**Chlorocebus sabaeus RABGGTA Rab geranylgeranyltransferase subunit alpha**

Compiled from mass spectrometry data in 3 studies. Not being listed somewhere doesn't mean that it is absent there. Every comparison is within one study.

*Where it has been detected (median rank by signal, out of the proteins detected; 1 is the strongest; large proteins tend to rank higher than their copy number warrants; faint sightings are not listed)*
Vero E6 cells  no. 1700 of 6100 (1 study)
Vero E6 cells (Chlorocebus sabaeus with Severe acute respiratory syndrome coronavirus 2)  no. 2200 of 5200 (2 studies, 1600 to 2800)
COS-7 cells  no. 4300 of 7900 (1 study)